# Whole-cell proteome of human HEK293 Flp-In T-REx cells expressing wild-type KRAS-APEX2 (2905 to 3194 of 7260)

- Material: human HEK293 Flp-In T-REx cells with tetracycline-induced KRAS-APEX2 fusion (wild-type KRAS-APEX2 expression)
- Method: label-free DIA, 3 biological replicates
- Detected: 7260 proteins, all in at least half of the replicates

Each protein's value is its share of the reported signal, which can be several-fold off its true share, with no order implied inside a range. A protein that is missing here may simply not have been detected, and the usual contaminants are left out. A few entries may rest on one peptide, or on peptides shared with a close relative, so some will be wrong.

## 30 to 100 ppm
- AACS (Acetoacetyl-CoA synthetase)
- AATF (Protein AATF)
- ACOX1 (Peroxisomal acyl-coenzyme A oxidase 1)
- ACTMAP (Actin maturation protease)
- ADAM10 (Disintegrin and metalloproteinase domain-containing protein 10)
- AGPAT1 (1-acyl-sn-glycerol-3-phosphate acyltransferase alpha)
- AKAP8 (A-kinase anchor protein 8)
- ANKFY1 (Rabankyrin-5)
- ANXA3 (Annexin A3)
- AP1S1 (AP-1 complex subunit sigma-1A)
- APP (Amyloid-beta precursor protein)
- ARAF (Serine/threonine-protein kinase A-Raf)
- ARF6 (ADP-ribosylation factor 6)
- ARFIP1 (Arfaptin-1)
- ARHGAP17 (Rho GTPase-activating protein 17)
- ARL2BP (ADP-ribosylation factor-like protein 2-binding protein)
- ARMC10 (Armadillo repeat-containing protein 10)
- ARMC8 (Armadillo repeat-containing protein 8)
- ASAH1 (Acid ceramidase)
- ASH2L (Set1/Ash2 histone methyltransferase complex subunit ASH2)
- ATP13A1 (Endoplasmic reticulum transmembrane helix translocase)
- ATP6V1C1 (V-type proton ATPase subunit C 1)
- ATP6V1D (V-type proton ATPase subunit D)
- ATRAID (All-trans retinoic acid-induced differentiation factor)
- ATXN2 (Ataxin-2)
- ATXN3 (Ataxin-3)
- AUP1 (Lipid droplet-regulating VLDL assembly factor AUP1)
- B2M (Beta-2-microglobulin)
- B4GAT1 (Beta-1,4-glucuronyltransferase 1)
- BPNT2 (Golgi-resident adenosine 3',5'-bisphosphate 3'-phosphatase)
- BRAT1 (Integrator complex assembly factor BRAT1)
- BTAF1 (TATA-binding protein-associated factor 172)
- C2CD5 (C2 domain-containing protein 5)
- C9orf78 (Splicing factor C9orf78)
- CASP7 (Caspase-7)
- CCDC137 (Coiled-coil domain-containing protein 137)
- CD55 (Complement decay-accelerating factor)
- CD99 (CD99 antigen)
- CDS2 (Phosphatidate cytidylyltransferase 2)
- CENPH (Centromere protein H)
- CEP170/CEP170B (Centrosomal protein of 170 kDa)
- CGGBP1 (CGG triplet repeat-binding protein 1)
- CHCHD1 (Small ribosomal subunit protein mS37)
- CHEK2 (Serine/threonine-protein kinase Chk2)
- CHMP3 (Charged multivesicular body protein 3)
- CHMP7 (Charged multivesicular body protein 7)
- CKAP2 (Cytoskeleton-associated protein 2)
- CKS1B (Cyclin-dependent kinases regulatory subunit 1)
- CKS2 (Cyclin-dependent kinases regulatory subunit 2)
- CLPTM1 (Putative lipid scramblase CLPTM1)
- CLPTM1L (Lipid scramblase CLPTM1L)
- CNOT2 (CCR4-NOT transcription complex subunit 2)
- CTPS2 (CTP synthase 2)
- CTSL (Procathepsin L)
- CTTNBP2NL (CTTNBP2 N-terminal-like protein)
- CWC27 (Spliceosome-associated protein CWC27 homolog)
- CXADR (Coxsackievirus and adenovirus receptor)
- CYB5R1 (NADH-cytochrome b5 reductase 1)
- CYP4X1 (Cytochrome P450 4X1)
- DCAF8 (DDB1- and CUL4-associated factor 8)
- DDX49 (Probable ATP-dependent RNA helicase DDX49)
- DHTKD1 (2-oxoadipate dehydrogenase complex component E1)
- DHX29 (ATP-dependent RNA helicase DHX29)
- DHX36 (ATP-dependent DNA/RNA helicase DHX36)
- DIDO1 (Death-inducer obliterator 1)
- DIMT1 (Dimethyladenosine transferase)
- DOCK7 (Dedicator of cytokinesis protein 7)
- DOHH (Deoxyhypusine hydroxylase)
- DOLPP1 (Dolichyldiphosphatase 1)
- DOP1B (Protein DOP1B)
- DUSP9 (Dual specificity protein phosphatase 9)
- ECD (Protein ecdysoneless homolog)
- ECHDC1 (Ethylmalonyl-CoA decarboxylase)
- EEFSEC (Selenocysteine-specific elongation factor)
- EGLN1 (Egl nine homolog 1)
- EHMT2 (Histone-lysine N-methyltransferase EHMT2)
- EIF2D (Eukaryotic translation initiation factor 2D)
- ELP2 (Elongator complex protein 2)
- EMC10 (ER membrane protein complex subunit 10)
- EMC8 (ER membrane protein complex subunit 8)
- EPN1 (Epsin-1)
- EPS15L1 (Epidermal growth factor receptor substrate 15-like 1)
- ERCC2 (General transcription and DNA repair factor IIH helicase subunit XPD)
- ERGIC3 (Endoplasmic reticulum-Golgi intermediate compartment protein 3)
- ERMP1 (Endoplasmic reticulum metallopeptidase 1)
- EXOC7 (Exocyst complex component 7)
- F11R (Junctional adhesion molecule A)
- FADS2 (Acyl-CoA 6-desaturase)
- FAR1 (Fatty acyl-CoA reductase 1)
- FKBPL (FK506-binding protein-like)
- FLAD1 (FAD synthase)
- FOXC1 (Forkhead box protein C1)
- FUCA2 (Plasma alpha-L-fucosidase)
- GALM (Galactose mutarotase)
- GBE1 (1,4-alpha-glucan-branching enzyme)
- GBF1 (Golgi-specific brefeldin A-resistance guanine nucleotide exchange factor 1)
- GET4 (Golgi to ER traffic protein 4 homolog)
- GGPS1 (Geranylgeranyl pyrophosphate synthase)
- GID8 (Glucose-induced degradation protein 8 homolog)
- GIT1 (ARF GTPase-activating protein GIT1)
- GLB1 (Beta-galactosidase)
- GLRX5 (Glutaredoxin-related protein 5, mitochondrial)
- GM2A (Ganglioside GM2 activator)
- GNAO1 (Guanine nucleotide-binding protein G(o) subunit alpha)
- GOLGA3 (Golgin subfamily A member 3)
- GOLT1B (Vesicle transport protein GOT1B)
- GPAA1 (GPI-anchor transamidase component GPAA1)
- GRPEL2 (GrpE protein homolog 2, mitochondrial)
- HEATR3 (HEAT repeat-containing protein 3)
- HECTD1 (E3 ubiquitin-protein ligase HECTD1)
- HGH1 (Protein HGH1 homolog)
- HOXA10 (Homeobox protein Hox-A10)
- HPF1 (Histone PARylation factor 1)
- HS2ST1 (Heparan sulfate 2-O-sulfotransferase 1)
- HSF1 (Heat shock factor protein 1)
- IFIT5 (Interferon-induced protein with tetratricopeptide repeats 5)
- IGF2R (Cation-independent mannose-6-phosphate receptor)
- IPO8 (Importin-8)
- IRAK1 (Interleukin-1 receptor-associated kinase 1)
- KATNB1 (Katanin p80 WD40 repeat-containing subunit B1)
- KCTD15 (BTB/POZ domain-containing protein KCTD15)
- KGD4 (Alpha-ketoglutarate dehydrogenase component 4)
- KIF1A (Kinesin-like protein KIF1A)
- KLC4 (Kinesin light chain 4)
- KTI12 (Protein KTI12 homolog)
- LACTB2 (Endoribonuclease LACTB2)
- LAMB1 (Laminin subunit beta-1)
- LCMT1 (Leucine carboxyl methyltransferase 1)
- LEMD2 (LEM domain-containing protein 2)
- LMCD1 (LIM and cysteine-rich domains protein 1)
- LPCAT1 (Lysophosphatidylcholine acyltransferase 1)
- LPP (Lipoma-preferred partner)
- LRWD1 (Leucine-rich repeat and WD repeat-containing protein 1)
- LXN (Latexin)
- MAP7D1 (MAP7 domain-containing protein 1)
- MAX (Protein max)
- MBD3 (Methyl-CpG-binding domain protein 3)
- MCAM (Cell surface glycoprotein MUC18)
- MCU (Calcium uniporter protein, mitochondrial)
- MEIS3/MEIS3P1/MEIS3P2 (Homeobox protein Meis3)
- METTL16 (RNA N(6)-adenosine-methyltransferase METTL16)
- MIA3 (Transport and Golgi organization protein 1 homolog)
- MICOS13 (MICOS complex subunit MIC13)
- MLF2 (Myeloid leukemia factor 2)
- MMAB (Corrinoid adenosyltransferase MMAB)
- MMGT1 (ER membrane protein complex subunit 5)
- MPP1 (55 kDa erythrocyte membrane protein)
- MRPL2 (Large ribosomal subunit protein uL2m)
- MRPL27 (Large ribosomal subunit protein bL27m)
- MRPL55 (Large ribosomal subunit protein mL55)
- MRPS10 (Small ribosomal subunit protein uS10m)
- MRPS30 (Large ribosomal subunit protein mL65)
- MRPS33 (Small ribosomal subunit protein mS33)
- MRTFA (Myocardin-related transcription factor A)
- MSI2 (RNA-binding protein Musashi homolog 2)
- MSTO1 (Protein misato homolog 1)
- MTX2 (Metaxin-2)
- NAA35 (N-alpha-acetyltransferase 35, NatC auxiliary subunit)
- NADK2 (NAD kinase 2, mitochondrial)
- NCAM1 (Neural cell adhesion molecule 1)
- NECAP1 (Adaptin ear-binding coat-associated protein 1)
- NECAP2 (Adaptin ear-binding coat-associated protein 2)
- NEK9 (Serine/threonine-protein kinase Nek9)
- NELFA (Negative elongation factor A)
- NELFE (Negative elongation factor E)
- NEMP1 (Nuclear envelope integral membrane protein 1)
- NFS1 (Cysteine desulfurase)
- NIBAN1 (Protein Niban 1)
- NIF3L1 (NIF3-like protein 1)
- NIPBL (Nipped-B-like protein)
- NKAP (NF-kappa-B-activating protein)
- NLN (Neurolysin, mitochondrial)
- NRF1 (Nuclear respiratory factor 1)
- NSMCE4A (Non-structural maintenance of chromosomes element 4 homolog A)
- NSUN5 (28S rRNA (cytosine-C(5))-methyltransferase)
- NT5DC3 (5'-nucleotidase domain-containing protein 3)
- NUMB (Protein numb homolog)
- NUP188 (Nucleoporin NUP188)
- NXT2/NXT1 (NTF2-related export protein 2)
- OR1M1 (Olfactory receptor 1M1)
- ORC5 (Origin recognition complex subunit 5)
- OVCA2 (Esterase OVCA2)
- P3H1 (Prolyl 3-hydroxylase 1)
- P3H4 (Endoplasmic reticulum protein SC65)
- PALLD (Palladin)
- PANK4 (4'-phosphopantetheine phosphatase)
- PAPSS2 (Bifunctional 3'-phosphoadenosine 5'-phosphosulfate synthase 2)
- PAXBP1 (PAX3- and PAX7-binding protein 1)
- PCYT1A (Choline-phosphate cytidylyltransferase A)
- PICALM (Phosphatidylinositol-binding clathrin assembly protein)
- PLOD3 (Multifunctional procollagen lysine hydroxylase and glycosyltransferase LH3)
- PMF1 (Polyamine-modulated factor 1)
- POLR1B (DNA-directed RNA polymerase I subunit RPA2)
- POLR3E (DNA-directed RNA polymerase III subunit RPC5)
- POP7 (Ribonuclease P protein subunit p20)
- PPIL3 (Peptidyl-prolyl cis-trans isomerase-like 3)
- PRKAA1 (5'-AMP-activated protein kinase catalytic subunit alpha-1)
- PRPH (Peripherin)
- PRXL2B (Prostamide/prostaglandin F synthase)
- PTGFRN (Prostaglandin F2 receptor negative regulator)
- PTPN2 (Tyrosine-protein phosphatase non-receptor type 2)
- PUDP (Pseudouridine-5'-phosphatase)
- PYCR1 (Pyrroline-5-carboxylate reductase 1, mitochondrial)
- PYCR3 (Pyrroline-5-carboxylate reductase 3)
- PYGM (Glycogen phosphorylase, muscle form)
- QPRT (Nicotinate-nucleotide pyrophosphorylase [carboxylating])
- RAB3GAP1 (Rab3 GTPase-activating protein catalytic subunit)
- RABGGTB (Geranylgeranyl transferase type-2 subunit beta)
- RAD51AP1 (RAD51-associated protein 1)
- RALGAPB (Ral GTPase-activating protein subunit beta)
- RBMS2 (RNA-binding motif, single-stranded-interacting protein 2)
- RDH14 (Retinol dehydrogenase 14)
- RIDA (2-iminobutanoate/2-iminopropanoate deaminase)
- RMDN3 (Regulator of microtubule dynamics protein 3)
- RNF126 (E3 ubiquitin-protein ligase RNF126)
- RNF181 (E3 ubiquitin-protein ligase RNF181)
- RPF1 (Ribosome production factor 1)
- RPIA (Ribose-5-phosphate isomerase)
- RPL26L1 (Ribosomal protein uL24-like)
- RPP21 (Ribonuclease P protein subunit p21)
- RRAGB/RRAGA (Ras-related GTP-binding protein B)
- RUFY1 (RUN and FYVE domain-containing protein 1)
- SBNO1 (Protein strawberry notch homolog 1)
- SDHC (Succinate dehydrogenase cytochrome b560 subunit, mitochondrial)
- SDHD (Succinate dehydrogenase [ubiquinone] cytochrome b small subunit, mitochondrial)
- SENP3 (Sentrin-specific protease 3)
- SH3BGRL (Adapter SH3BGRL)
- SIN3A (Paired amphipathic helix protein Sin3a)
- SIPA1L2 (Signal-induced proliferation-associated 1-like protein 2)
- SLC25A15 (Mitochondrial ornithine transporter 1)
- SLC25A19 (Mitochondrial thiamine pyrophosphate carrier)
- SLC2A1 (Solute carrier family 2, facilitated glucose transporter member 1)
- SLC35B2 (Adenosine 3'-phospho 5'-phosphosulfate transporter 1)
- SLC7A1 (High affinity cationic amino acid transporter 1)
- SLTM (SAFB-like transcription modulator)
- SMAP2 (Stromal membrane-associated protein 2)
- SMARCAD1 (SWI/SNF-related matrix-associated actin-dependent regulator of chromatin subfamily A containing DEAD/H box 1)
- SMG1 (Serine/threonine-protein kinase SMG1)
- SORT1 (Sortilin)
- SPG7 (Mitochondrial inner membrane m-AAA protease component paraplegin)
- SRXN1 (Sulfiredoxin-1)
- STAM (Signal transducing adapter molecule 1)
- STK39 (STE20/SPS1-related proline-alanine-rich protein kinase)
- STX4 (Syntaxin-4)
- SYNJ2BP (Synaptojanin-2-binding protein)
- TAMM41 (Phosphatidate cytidylyltransferase, mitochondrial)
- TATDN1 (Deoxyribonuclease TATDN1)
- TBL1X/TBL1Y/TBL1XR1 (F-box-like/WD repeat-containing protein TBL1X)
- TBL2 (Transducin beta-like protein 2)
- TEX10 (Testis-expressed protein 10)
- TEX264 (Testis-expressed protein 264)
- THOC5 (THO complex subunit 5)
- TIGAR (Fructose-2,6-bisphosphatase TIGAR)
- TJP1 (Tight junction protein 1)
- TLE5 (TLE family member 5)
- TM9SF2 (Transmembrane 9 superfamily member 2)
- TMED1 (Transmembrane emp24 domain-containing protein 1)
- TMEM205 (Transmembrane protein 205)
- TMEM9 (Proton-transporting V-type ATPase complex assembly regulator TMEM9)
- TMUB1 (Transmembrane and ubiquitin-like domain-containing protein 1)
- TMX4 (Thioredoxin-related transmembrane protein 4)
- TNKS (Poly [ADP-ribose] polymerase tankyrase-1)
- TNRC6A (Trinucleotide repeat-containing gene 6A protein)
- TP53RK (EKC/KEOPS complex subunit TP53RK)
- TRAFD1 (TRAF-type zinc finger domain-containing protein 1)
- TRMT2A (tRNA (uracil-5-)-methyltransferase homolog A)
- TTI1 (TELO2-interacting protein 1 homolog)
- TTK (Dual specificity protein kinase TTK)
- TUBGCP4 (Gamma-tubulin complex component 4)
- TXNL4A (Thioredoxin-like protein 4A)
- TXNRD2 (Thioredoxin reductase 2, mitochondrial)
- UBAP2 (Ubiquitin-associated protein 2)
- UBE2A (Ubiquitin-conjugating enzyme E2 A)
- UBE3C (Ubiquitin-protein ligase E3C)
- UBR7 (Putative E3 ubiquitin-protein ligase UBR7)
- UBXN4 (UBX domain-containing protein 4)
- UGGT1 (UDP-glucose:glycoprotein glucosyltransferase 1)
- UPF3B (Regulator of nonsense transcripts 3B)
- UTP14A (U3 small nucleolar RNA-associated protein 14 homolog A)
- UTP23 (rRNA-processing protein UTP23 homolog)
- UTP3 (Something about silencing protein 10)
- VMA12 (Vacuolar ATPase assembly protein VMA12)
- VPS53 (Vacuolar protein sorting-associated protein 53 homolog)
- WASL (Actin nucleation-promoting factor WASL)
- WDR74 (WD repeat-containing protein 74)
- WNK3 (Serine/threonine-protein kinase WNK3)
- YRDC (Threonylcarbamoyl-AMP synthase)
- ZMAT2 (Zinc finger matrin-type protein 2)
- ZNF703 (Zinc finger protein 703)
- ZWILCH (Protein zwilch homolog)